== CE 18:4 ==

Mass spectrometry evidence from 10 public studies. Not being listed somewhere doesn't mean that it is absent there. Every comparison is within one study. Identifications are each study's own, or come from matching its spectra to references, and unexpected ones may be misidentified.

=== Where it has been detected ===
- blood plasma (Homo sapiens) — 3 studies
- basal ganglia (Mus musculus) — 2 studies
- cerebellum (Mus musculus) — 2 studies
- cerebral cortex (Mus musculus) — 2 studies
- hippocampus (Mus musculus) — 2 studies
- medulla (Mus musculus) — 2 studies
- midbrain (Mus musculus) — 2 studies
- olfactory bulb (Mus musculus) — 2 studies
- pons (Mus musculus) — 2 studies
- thalamus (Mus musculus) — 2 studies
- blood serum (Homo sapiens) — 1 study
- umbilical cord blood plasma (Homo sapiens) — 1 study
- adrenal gland (Mus musculus) — 1 study
- hypothalamus (Mus musculus) — 1 study
- blood serum (Mus musculus) — 1 study

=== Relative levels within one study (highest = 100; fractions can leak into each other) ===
- Mus musculus: pons 100, medulla 83, hypothalamus 33, cerebellum 31, down to olfactory bulb 10

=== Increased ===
- TLR3 ligand (48 h) vs no ligand, both preloaded with acetylated LDL — bone marrow-derived macrophages from male C57BL/6J mice — 1.5-fold (n=4)